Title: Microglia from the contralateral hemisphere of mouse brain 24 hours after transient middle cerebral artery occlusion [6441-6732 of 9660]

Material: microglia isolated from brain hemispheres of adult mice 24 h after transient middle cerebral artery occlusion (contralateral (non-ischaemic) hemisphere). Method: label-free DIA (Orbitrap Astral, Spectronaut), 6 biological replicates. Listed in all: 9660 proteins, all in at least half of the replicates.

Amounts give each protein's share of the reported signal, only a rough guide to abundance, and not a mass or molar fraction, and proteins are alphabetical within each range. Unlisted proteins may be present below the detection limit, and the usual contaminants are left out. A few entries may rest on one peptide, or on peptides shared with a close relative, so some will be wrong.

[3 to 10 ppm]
- Abca5
- Ablim2
- Agap3
- Agtrap
- Akirin2
- Alg13
- Alkbh7
- Als2
- Angel2
- Anxa13
- Aox2
- Apbb2
- Aplp1
- Araf
- Arl5b
- Arl6
- Atg101
- Atp9a
- B4galt3
- Bag4
- Bahd1
- Bbs4
- Bbs5
- Bmx
- Brms1
- Cadm3
- Calhm2
- Casc3
- Ccnh
- Cemip2
- Cep83
- Chic2
- Chn1
- Churc1
- Cldnd1
- Clec5a
- Cnn1
- Cnot8
- Cspg5
- Ctnnal1
- Ctsk
- Cttnbp2
- Cxadr
- Cyb561d2
- Cyp2c23
- Daam1
- Dcakd
- Dck
- Dhrs3
- Dhx30
- Dipk1b
- Dlg4
- Dnase1
- Dpp9
- Drosha
- Dym
- E4f1
- Ebf1
- Edc3
- Eif1ad
- Eif4e3
- Elavl4
- Emcn
- Ergic2
- Ezh1
- Fam107a
- Fam118b
- Fam133b
- Fam184b
- Fan1
- Fars2
- Fbf1
- Fbxo3
- Fgf1
- Fhip2a
- Fhl2
- Foxp1
- Foxred1
- Galnt4
- Galt
- Gan
- Gcfc2
- Get1
- Ggcx
- Gimap3
- Glce
- Gldc
- Gmcl1
- Gnpat
- Gprc5c
- Gpsm1
- Gpt2
- Gskip
- Gtf2e2
- H2-T23
- Hal
- Hgh1
- Hipk2
- Hvcn1
- Hyal1
- Ier3ip1
- Ifitm2
- Ift81
- Igfbp3
- Imp3
- Ints9
- Ipcef1
- Irag1
- Ireb2
- Itgal
- Itm2a
- Kalrn
- Kcnab2
- Kct2
- Kiaa0319l
- Kif1b
- Kif3a
- Krt19
- L3mbtl2
- Lamtor3
- Lbh
- Lrrc3
- Lsg1
- Luzp1
- Map1a
- Map3k4
- Mapk8ip3
- Mapkapk3
- Marchf6
- Mat1a
- Mcm5
- Mea1
- Meak7
- Med10
- Mettl6
- Mfsd3
- Mif4gd
- Miga2
- Mindy3
- Minpp1
- Mipep
- Mlc1
- Mpdz
- Mphosph10
- Mplkip
- Mrpl23
- Mrpl32
- Mrpl47
- Mrpl48
- Mrps18a
- Mrps33
- Mrps34
- Msl2
- Mtfp1
- Mtpap
- Mtrr
- Mtus1
- Nat1
- Ncdn
- Ndp
- Ndufaf8
- Necab2
- Nedd1
- Nf2
- Nfasc
- Nifk
- Nip7
- Nt5e
- Nthl1
- Nubpl
- Nxn
- Ostm1
- P4ha3
- Pacs2
- Pak1ip1
- Pank4
- Pbx2
- Pcsk2
- Pdcl
- Pde5a
- Pdzd11
- Pex16
- Pgap1
- Pgghg
- Pign
- Pla2g7
- Plcb2
- Plcd3
- Pold4
- Polr3gl
- Pon1
- Ppp2r3c
- Prag1
- Prkd1
- Prkg1
- Prr14
- Psmg1
- Pstpip2
- Ptpro
- R3hdm2
- Rab11a
- Rab17
- Rab2b
- Rad54l2
- Rapgef2
- Rapgef5
- Rfc5
- Rft1
- Rgs14
- Rhbdd2
- Ripk2
- Rlig1
- Rnf181
- Rnf41
- Rnf5
- Rpp30
- Rsph3a/Rsph3b
- Rsrc2
- Rybp
- Sall2
- Scaf1
- Scrib
- Serpina1d
- Serpinb1b
- Sgk3
- Shfl
- Sidt2
- Slc12a7
- Slc24a2
- Slc24a4
- Slc25a51
- Slc7a2
- Slc9a7
- Smc5
- Smcr8
- Smim29
- Smug1
- Sox17
- Spata13
- Spata2l
- Speg
- Spty2d1
- Stard13
- Stard7
- Stk17b
- Surf2
- Tbc1d1
- Tbc1d23
- Tbc1d8b
- Tbx3
- Tcf12
- Tdrd3
- Tfcp2
- Tfdp1
- Timp3
- Tlk1
- Tlr4
- Tm2d2
- Tmem131
- Tmem144
- Tmem165
- Tmem176b
- Tmem62
- Tomm40l
- Top3b
- Tpmt
- Tpst1
- Trim36
- Trmt10c
- Tsc2
- Tsen34
- Tspan3
- Tspan4
- Ttc14
- Ttc9c
- Txnl4b
- Ubb/Ubc
- Upf2
- Uqcc5
- Usp12
- Vamp1
- Vcam1
- Wdr41
- Wdr55
- Zbtb45
- Zdhhc17
- Zeb1
- Zfp646
- Znf629
- Znf687
- Znhit2
- Zrsr2-ps1